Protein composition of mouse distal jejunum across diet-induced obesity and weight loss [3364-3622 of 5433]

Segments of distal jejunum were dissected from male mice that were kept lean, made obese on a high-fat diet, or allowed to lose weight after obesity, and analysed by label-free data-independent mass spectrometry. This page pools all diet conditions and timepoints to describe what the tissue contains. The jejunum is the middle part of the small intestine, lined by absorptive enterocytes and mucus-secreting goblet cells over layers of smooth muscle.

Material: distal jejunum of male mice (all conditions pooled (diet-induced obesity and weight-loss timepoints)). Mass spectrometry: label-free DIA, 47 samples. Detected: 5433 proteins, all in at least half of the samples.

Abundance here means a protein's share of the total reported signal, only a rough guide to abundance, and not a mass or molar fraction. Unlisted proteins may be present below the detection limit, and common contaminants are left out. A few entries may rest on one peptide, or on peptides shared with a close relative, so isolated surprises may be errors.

Thoc1 (THO complex subunit 1): 12 ppm, found in 41 of 47; Nxt1 (NTF2-related export protein 1): 12 ppm, found in 40 of 47; Creld2 (Protein disulfide isomerase Creld2): 12 ppm, found in 45 of 47; Parp12 (Protein mono-ADP-ribosyltransferase PARP12): 12 ppm, found in 46 of 47; Arhgef6 (Rho guanine nucleotide exchange factor 6): 12 ppm, found in 35 of 47; Malrd1 (MAM and LDL-receptor class A domain-containing protein 1): 12 ppm; Dennd2d (DENN domain-containing protein 2D): 12 ppm, found in 40 of 47; Plat (Tissue-type plasminogen activator): 12 ppm, found in 45 of 47.
C4bpa (C4b-binding protein): 12 ppm, found in 43 of 47; Htra1 (Serine protease HTRA1): 12 ppm; Tcea1 (Transcription elongation factor A protein 1): 12 ppm, found in 31 of 47; Lancl2 (LanC-like protein 2): 12 ppm, found in 35 of 47; Mpdz (Multiple PDZ domain protein): 12 ppm, found in 37 of 47; Pfdn2 (Prefoldin subunit 2): 12 ppm, found in 31 of 47; Nkd2 (Protein naked cuticle homolog 2): 12 ppm, found in 39 of 47; Rbm25 (RNA-binding protein 25): 12 ppm, found in 36 of 47.
Xpot (Exportin-T): 12 ppm, found in 42 of 47; Nans (N-acetylneuraminate-9-phosphate synthase): 12 ppm, found in 44 of 47; Nags (N-acetylglutamate synthase, mitochondrial): 12 ppm, found in 41 of 47; Cpsf3 (Cleavage and polyadenylation specificity factor subunit 3): 12 ppm, found in 39 of 47; Synj1 (Synaptojanin-1): 12 ppm; Fars2 (Phenylalanine--tRNA ligase, mitochondrial): 12 ppm, found in 41 of 47; Noc2l (Nucleolar complex protein 2 homolog): 12 ppm, found in 46 of 47; Tspan4 (Tetraspanin-4): 12 ppm, found in 45 of 47.
Mmut (Methylmalonyl-CoA mutase, mitochondrial): 12 ppm, found in 44 of 47; Rabep1 (Rab GTPase-binding effector protein 1): 12 ppm, found in 35 of 47; Xab2 (Pre-mRNA-splicing factor SYF1): 12 ppm, found in 28 of 47; Nt5dc3 (5'-nucleotidase domain-containing protein 3): 12 ppm; Armt1 (Damage-control phosphatase ARMT1): 12 ppm, found in 42 of 47; Tmem259 (Membralin): 12 ppm, found in 38 of 47; Nup93 (Nuclear pore complex protein Nup93): 12 ppm, found in 43 of 47; Usp15 (Ubiquitin carboxyl-terminal hydrolase 15): 12 ppm.
Ston1 (Stonin-1): 12 ppm, found in 32 of 47; Ubxn1 (UBX domain-containing protein 1): 12 ppm, found in 42 of 47; Ctps2 (CTP synthase 2): 12 ppm, found in 43 of 47; Glrx3 (Glutaredoxin-3): 12 ppm, found in 37 of 47; Tubb4a (Tubulin beta-4A chain): 12 ppm, found in 38 of 47; Srp68 (Signal recognition particle subunit SRP68): 12 ppm, found in 41 of 47; Nat10 (RNA cytidine acetyltransferase): 12 ppm, found in 41 of 47; Bin1 (Myc box-dependent-interacting protein 1): 12 ppm, found in 37 of 47.
Col8a1 (Collagen alpha-1(VIII) chain): 12 ppm; Stip1 (Stress-induced-phosphoprotein 1): 12 ppm, found in 44 of 47; Cops7a (COP9 signalosome complex subunit 7a): 12 ppm, found in 35 of 47; S100b (Protein S100-B): 12 ppm; Elmo1 (Engulfment and cell motility protein 1): 12 ppm, found in 46 of 47; Ei24 (Etoposide-induced protein 2.4): 12 ppm, found in 34 of 47; Niban2 (Protein Niban 2): 12 ppm, found in 43 of 47; Col16a1 (Collagen alpha-1(XVI) chain): 12 ppm, found in 28 of 47.
Tmem131 (Transmembrane protein 131): 12 ppm, found in 44 of 47; Epb41 (Protein 4.1): 12 ppm, found in 34 of 47; Ppp1r8 (Nuclear inhibitor of protein phosphatase 1): 12 ppm, found in 43 of 47; Septin8 (Septin-8): 12 ppm, found in 37 of 47; Atp2b1 (Plasma membrane calcium-transporting ATPase 1): 12 ppm; Kif11 (Kinesin-like protein KIF11): 12 ppm, found in 40 of 47; Pycr1 (Pyrroline-5-carboxylate reductase 1, mitochondrial): 12 ppm, found in 36 of 47; Pgap1 (GPI inositol-deacylase): 12 ppm.
Epb41l4b (Band 4.1-like protein 4B): 12 ppm; Adgrl2 (Adhesion G protein-coupled receptor L2): 12 ppm; Usp19 (Ubiquitin carboxyl-terminal hydrolase 19): 12 ppm; Camk2a (Calcium/calmodulin-dependent protein kinase type II subunit alpha): 12 ppm, found in 38 of 47; Pdzd8 (PDZ domain-containing protein 8): 12 ppm, found in 39 of 47; Dis3l2 (DIS3-like exonuclease 2): 12 ppm, found in 38 of 47; Mau2 (MAU2 chromatid cohesion factor homolog): 12 ppm, found in 41 of 47; Slc25a15 (Mitochondrial ornithine transporter 1): 12 ppm, found in 46 of 47.
Sec23b (Protein transport protein Sec23B): 12 ppm, found in 44 of 47; Ankfy1 (Rabankyrin-5): 12 ppm; Hsph1 (Heat shock protein 105 kDa): 12 ppm, found in 41 of 47; Adgrf5 (Adhesion G protein-coupled receptor F5): 12 ppm, found in 44 of 47; Hspbp1 (Hsp70-binding protein 1): 12 ppm, found in 42 of 47; Patj (InaD-like protein): 12 ppm; Ccdc47 (PAT complex subunit CCDC47): 12 ppm, found in 40 of 47; Vps33b (Vacuolar protein sorting-associated protein 33B): 11 ppm, found in 38 of 47.
C1galt1c1 (C1GALT1-specific chaperone 1): 11 ppm, found in 42 of 47; Spg21 (Maspardin): 11 ppm, found in 46 of 47; Ifi204 (Interferon-activable protein 204): 11 ppm, found in 42 of 47; Vcam1 (Vascular cell adhesion protein 1): 11 ppm; Opa1 (Dynamin-like GTPase OPA1, mitochondrial): 11 ppm, found in 44 of 47; Ipo9 (Importin-9): 11 ppm, found in 40 of 47; Crat (Carnitine O-acetyltransferase): 11 ppm, found in 39 of 47; Trim2 (Tripartite motif-containing protein 2): 11 ppm, found in 39 of 47.
Neo1 (Neogenin): 11 ppm; Mocs1 (Molybdenum cofactor biosynthesis protein 1): 11 ppm; Pam16 (Mitochondrial import inner membrane translocase subunit TIM16): 11 ppm, found in 40 of 47; Armc8 (Armadillo repeat-containing protein 8): 11 ppm, found in 33 of 47; Muc4 (Mucin-4): 11 ppm; Selenom (Selenoprotein M): 11 ppm, found in 45 of 47; Akap1 (A-kinase anchor protein 1, mitochondrial): 11 ppm; Pus7 (Pseudouridylate synthase 7 homolog): 11 ppm, found in 43 of 47.
Ndufb1 (NADH dehydrogenase [ubiquinone] 1 beta subcomplex subunit 1): 11 ppm, found in 44 of 47; Rdh10 (Retinol dehydrogenase 10): 11 ppm, found in 35 of 47; Nploc4 (Nuclear protein localization protein 4 homolog): 11 ppm, found in 38 of 47; Adam9 (Disintegrin and metalloproteinase domain-containing protein 9): 11 ppm, found in 45 of 47; Dnaja4 (DnaJ homolog subfamily A member 4): 11 ppm, found in 36 of 47; Eif4g2 (Eukaryotic translation initiation factor 4 gamma 2): 11 ppm, found in 44 of 47; Tmem258 (Dolichyl-diphosphooligosaccharide--protein glycosyltransferase subunit TMEM258): 11 ppm, found in 26 of 47; Fundc2 (FUN14 domain-containing protein 2): 11 ppm, found in 38 of 47.
Flot2 (Flotillin-2): 11 ppm, found in 44 of 47; Tapt1 (Transmembrane anterior posterior transformation protein 1): 11 ppm, found in 37 of 47; Colgalt1 (Procollagen galactosyltransferase 1): 11 ppm, found in 42 of 47; Rabgap1l (Rab GTPase-activating protein 1-like): 11 ppm, found in 42 of 47; Ssb (Lupus La protein homolog): 11 ppm, found in 45 of 47; Abca1 (Phospholipid-transporting ATPase ABCA1): 11 ppm, found in 45 of 47; Plek (Pleckstrin): 11 ppm, found in 41 of 47; Cd5 (T-cell surface glycoprotein CD5): 11 ppm, found in 40 of 47.
Triobp (TRIO and F-actin-binding protein): 11 ppm, found in 37 of 47; Rp2 (Protein XRP2): 11 ppm; Arhgap17 (Rho GTPase-activating protein 17): 11 ppm, found in 40 of 47; Gxylt1 (Glucoside xylosyltransferase 1): 11 ppm, found in 39 of 47; Lrrc1 (Leucine-rich repeat-containing protein 1): 11 ppm, found in 35 of 47; Npy2r (Neuropeptide Y receptor type 2): 11 ppm, found in 24 of 47; Vav1 (Proto-oncogene vav): 11 ppm, found in 38 of 47; Eif2b1 (Translation initiation factor eIF2B subunit alpha): 11 ppm, found in 46 of 47.
Hrg (Histidine-rich glycoprotein): 11 ppm, found in 39 of 47; U2surp (U2 snRNP-associated SURP motif-containing protein): 11 ppm, found in 37 of 47; Snu13 (NHP2-like protein 1): 11 ppm, found in 42 of 47; Vma21 (Vacuolar ATPase assembly integral membrane protein Vma21): 11 ppm, found in 34 of 47; Slc39a4 (Zinc transporter ZIP4): 11 ppm, found in 46 of 47; Ampd2 (AMP deaminase 2): 11 ppm, found in 34 of 47; Septin5 (Septin-5): 11 ppm, found in 46 of 47; Abcc2 (ATP-binding cassette sub-family C member 2): 11 ppm.
Limk2 (LIM domain kinase 2): 11 ppm, found in 38 of 47; Eral1 (GTPase Era, mitochondrial): 11 ppm, found in 40 of 47; Slc2a9 (Solute carrier family 2, facilitated glucose transporter member 9): 11 ppm, found in 40 of 47; Sars2 (Serine--tRNA ligase, mitochondrial): 11 ppm, found in 36 of 47; Sncg (Gamma-synuclein): 11 ppm, found in 42 of 47; Brk1 (Protein BRICK1): 11 ppm, found in 38 of 47; Sntg2 (Gamma-2-syntrophin): 11 ppm, found in 31 of 47; Nap1l4 (Nucleosome assembly protein 1-like 4): 11 ppm, found in 37 of 47.
Trim56 (E3 ubiquitin-protein ligase TRIM56): 11 ppm, found in 46 of 47; Faf1 (FAS-associated factor 1): 11 ppm, found in 40 of 47; Pelp1 (Proline-, glutamic acid- and leucine-rich protein 1): 11 ppm, found in 43 of 47; Fcsk (L-fucose kinase): 11 ppm, found in 41 of 47; Prkaa2 (5'-AMP-activated protein kinase catalytic subunit alpha-2): 11 ppm, found in 44 of 47; Ptdss2 (Phosphatidylserine synthase 2): 11 ppm; Tusc3 (Dolichyl-diphosphooligosaccharide--protein glycosyltransferase subunit TUSC3): 11 ppm, found in 36 of 47; Kalrn (Kalirin): 11 ppm.
Bud31 (Protein BUD31 homolog): 11 ppm, found in 43 of 47; Taf5 (Transcription initiation factor TFIID subunit 5): 11 ppm, found in 43 of 47; Mocos (Molybdenum cofactor sulfurase): 11 ppm; Chd1 (Chromodomain-helicase-DNA-binding protein 1): 11 ppm, found in 43 of 47; Marcks (Myristoylated alanine-rich C-kinase substrate): 11 ppm; Tmem87b (Transmembrane protein 87B): 11 ppm; Cd79a (B-cell antigen receptor complex-associated protein alpha chain): 11 ppm, found in 32 of 47; Slc44a3 (Choline transporter-like protein 3): 11 ppm, found in 40 of 47.
Tes (Testin): 11 ppm, found in 44 of 47; Chid1 (Chitinase domain-containing protein 1): 11 ppm, found in 44 of 47; Klhl2 (Kelch-like protein 2): 11 ppm, found in 45 of 47; Tmem68 (DGAT1/2-independent enzyme synthesizing storage lipids): 11 ppm; Nap1l1 (Nucleosome assembly protein 1-like 1): 11 ppm, found in 44 of 47; Emb (Embigin): 11 ppm, found in 42 of 47; Ank3 (Ankyrin-3): 11 ppm, found in 35 of 47; Ltf (Lactotransferrin): 11 ppm, found in 44 of 47.
Btnl1 (Butyrophilin-like protein 1): 11 ppm, found in 41 of 47; Hsd17b2 (Estradiol 17-beta-dehydrogenase 2): 11 ppm, found in 28 of 47; Rab27a (Ras-related protein Rab-27A): 11 ppm, found in 42 of 47; Siglec1 (Sialoadhesin): 11 ppm; Pelo (Protein pelota homolog): 11 ppm, found in 45 of 47; Plk1 (Serine/threonine-protein kinase PLK1): 11 ppm, found in 31 of 47; Akap7 (A-kinase anchor protein 7 isoform gamma): 11 ppm, found in 40 of 47; Arfgef1 (Brefeldin A-inhibited guanine nucleotide-exchange protein 1): 11 ppm.
Cdk5rap3 (CDK5 regulatory subunit-associated protein 3): 11 ppm, found in 45 of 47; Pilrb2/Pilra (Paired immunoglobulin-like type 2 receptor beta-2): 11 ppm, found in 25 of 47; Pigl (N-acetylglucosaminyl-phosphatidylinositol de-N-acetylase): 11 ppm, found in 41 of 47; Raver1 (Ribonucleoprotein PTB-binding 1): 11 ppm, found in 43 of 47; Ddx42 (ATP-dependent RNA helicase DDX42): 11 ppm, found in 32 of 47; Slc7a1 (High affinity cationic amino acid transporter 1): 11 ppm, found in 41 of 47; Gga3 (ADP-ribosylation factor-binding protein GGA3): 11 ppm, found in 39 of 47; Tra2a (Transformer-2 protein homolog alpha): 11 ppm, found in 35 of 47.
Mlycd (Malonyl-CoA decarboxylase, mitochondrial): 11 ppm, found in 38 of 47; Ubtf (Nucleolar transcription factor 1): 11 ppm, found in 26 of 47; Mrpl35 (Large ribosomal subunit protein bL35m): 11 ppm, found in 29 of 47; Cd1d1 (Antigen-presenting glycoprotein CD1d1): 11 ppm, found in 46 of 47; Atad1 (Outer mitochondrial transmembrane helix translocase): 11 ppm, found in 40 of 47; Abhd6 (Monoacylglycerol lipase ABHD6): 11 ppm, found in 39 of 47; Hint3 (Adenosine 5'-monophosphoramidase HINT3): 11 ppm, found in 39 of 47; Thrap3 (Thyroid hormone receptor-associated protein 3): 11 ppm, found in 41 of 47.
Plin3 (Perilipin-3): 11 ppm, found in 38 of 47; Atp1b2 (Sodium/potassium-transporting ATPase subunit beta-2): 11 ppm; Parn (Poly(A)-specific ribonuclease PARN): 11 ppm, found in 39 of 47; Dnajc5 (DnaJ homolog subfamily C member 5): 11 ppm, found in 43 of 47; Chmp5 (Charged multivesicular body protein 5): 11 ppm, found in 43 of 47; Cemip2 (Cell surface hyaluronidase): 11 ppm; Atg2a (Autophagy-related protein 2 homolog A): 11 ppm; Ndufb8 (NADH dehydrogenase [ubiquinone] 1 beta subcomplex subunit 8, mitochondrial): 11 ppm, found in 24 of 47.
Ppwd1 (Peptidylprolyl isomerase domain and WD repeat-containing protein 1): 11 ppm; Uap1 (UDP-N-acetylhexosamine pyrophosphorylase): 11 ppm, found in 39 of 47; Timp2 (Metalloproteinase inhibitor 2): 11 ppm, found in 41 of 47; Eif5 (Eukaryotic translation initiation factor 5): 11 ppm, found in 44 of 47; Mepce (7SK snRNA methylphosphate capping enzyme): 11 ppm, found in 32 of 47; Hykk (Hydroxylysine kinase): 11 ppm, found in 38 of 47; Bpnt2 (Golgi-resident adenosine 3',5'-bisphosphate 3'-phosphatase): 10 ppm, found in 31 of 47; Acap2 (Arf-GAP with coiled-coil, ANK repeat and PH domain-containing protein 2): 10 ppm, found in 37 of 47.
Mrps9 (Small ribosomal subunit protein uS9m): 10 ppm, found in 43 of 47; Gal3st2 (Galactose-3-O-sulfotransferase 2): 10 ppm; Ergic3 (Endoplasmic reticulum-Golgi intermediate compartment protein 3): 10 ppm, found in 34 of 47; Vps35l (VPS35 endosomal protein-sorting factor-like): 10 ppm, found in 44 of 47; Tmod3 (Tropomodulin-3): 10 ppm, found in 29 of 47; Wasf2 (Actin-binding protein WASF2): 10 ppm, found in 36 of 47; Atrn (Attractin): 10 ppm; Mlf2 (Myeloid leukemia factor 2): 10 ppm, found in 40 of 47.
Lrp6 (Low-density lipoprotein receptor-related protein 6): 10 ppm, found in 44 of 47; Serinc3 (Serine incorporator 3): 10 ppm, found in 44 of 47; Myo7a (Unconventional myosin-VIIa): 10 ppm; Ube2z (Ubiquitin-conjugating enzyme E2 Z): 10 ppm, found in 28 of 47; Dhx29 (ATP-dependent RNA helicase DHX29): 10 ppm, found in 39 of 47; Vamp7 (Vesicle-associated membrane protein 7): 10 ppm; Hsdl1 (Inactive hydroxysteroid dehydrogenase-like protein 1): 10 ppm, found in 39 of 47; Scrib (Protein scribble homolog): 10 ppm, found in 41 of 47.
Rcc1 (Regulator of chromosome condensation): 10 ppm, found in 28 of 47; Kcnq1 (Potassium voltage-gated channel subfamily KQT member 1): 10 ppm, found in 35 of 47; Lifr (Leukemia inhibitory factor receptor): 10 ppm, found in 46 of 47; Sema7a (Semaphorin-7A): 10 ppm; Pex14 (Peroxisomal membrane protein PEX14): 10 ppm, found in 40 of 47; Slco2b1 (Solute carrier organic anion transporter family member 2B1): 10 ppm; Kif2c (Kinesin-like protein KIF2C): 10 ppm, found in 40 of 47; Ptpra (Receptor-type tyrosine-protein phosphatase alpha): 10 ppm, found in 46 of 47.
Mrpl22 (Large ribosomal subunit protein uL22m): 10 ppm, found in 38 of 47; Pbdc1 (Protein PBDC1): 10 ppm, found in 28 of 47; Nek9 (Serine/threonine-protein kinase Nek9): 10 ppm, found in 45 of 47; Alg11 (GDP-Man:Man(3)GlcNAc(2)-PP-Dol alpha-1,2-mannosyltransferase): 10 ppm, found in 40 of 47; Tjp3 (Tight junction protein ZO-3): 10 ppm, found in 46 of 47; Slc25a46 (Mitochondrial outer membrane protein SLC25A46): 10 ppm, found in 46 of 47; Apobec1 (C->U-editing enzyme APOBEC-1): 10 ppm, found in 41 of 47; Pxmp4 (Peroxisomal membrane protein 4): 10 ppm, found in 40 of 47.
Pigu (GPI-anchor transamidase component PIGU): 10 ppm, found in 32 of 47; Mmrn1 (Multimerin-1): 10 ppm, found in 46 of 47; Plxdc2 (Plexin domain-containing protein 2): 10 ppm; Timm13 (Mitochondrial import inner membrane translocase subunit Tim13): 10 ppm, found in 40 of 47; Hdac10 (Polyamine deacetylase HDAC10): 10 ppm, found in 44 of 47; Tmem82 (Transmembrane protein 82): 10 ppm, found in 32 of 47; Nop58 (Nucleolar protein 58): 10 ppm, found in 43 of 47; Stag1 (Cohesin subunit SA-1): 10 ppm, found in 34 of 47.
Lrrc40 (Leucine-rich repeat-containing protein 40): 10 ppm, found in 44 of 47; Clpx (ATP-dependent clpX-like chaperone, mitochondrial): 10 ppm, found in 27 of 47; Crlf3 (Cytokine receptor-like factor 3): 10 ppm, found in 39 of 47; Plekhf1 (Pleckstrin homology domain-containing family F member 1): 10 ppm, found in 27 of 47; Rbm28 (RNA-binding protein 28): 10 ppm, found in 44 of 47; Htt (Huntingtin): 10 ppm, found in 41 of 47; Unc5cl (UNC5C-like protein): 10 ppm, found in 46 of 47; Get4 (Golgi to ER traffic protein 4 homolog): 10 ppm, found in 30 of 47.
Ces1e (Carboxylesterase 1E): 10 ppm, found in 43 of 47; Rpl7l1 (Large ribosomal subunit protein uL30-like 1): 10 ppm, found in 44 of 47; Pkn2 (Serine/threonine-protein kinase N2): 10 ppm, found in 34 of 47; Ppp6r1 (Serine/threonine-protein phosphatase 6 regulatory subunit 1): 10 ppm, found in 41 of 47; Serpini2 (Serpin I2): 10 ppm, found in 38 of 47; Fbxl4 (F-box/LRR-repeat protein 4): 10 ppm, found in 42 of 47; Jagn1 (Protein jagunal homolog 1): 10 ppm, found in 35 of 47; Sting1 (Stimulator of interferon genes protein): 10 ppm, found in 37 of 47.
Capn7 (Calpain-7): 10 ppm, found in 39 of 47; Rbp1 (Retinol-binding protein 1): 10 ppm, found in 37 of 47; Prss42 (Serine protease 42): 10 ppm, found in 27 of 47; Sppl2b (Signal peptide peptidase-like 2B): 10 ppm, found in 46 of 47; Mep1a (Meprin A subunit alpha): 10 ppm; Sf1 (Splicing factor 1): 10 ppm, found in 25 of 47; Gstm6 (Glutathione S-transferase Mu 6): 10 ppm, found in 44 of 47; Il1rap (Interleukin-1 receptor accessory protein): 10 ppm.
Mon2 (Protein MON2 homolog): 10 ppm; Ppfibp2 (Liprin-beta-2): 10 ppm, found in 42 of 47; Rilp (Rab-interacting lysosomal protein): 10 ppm, found in 27 of 47.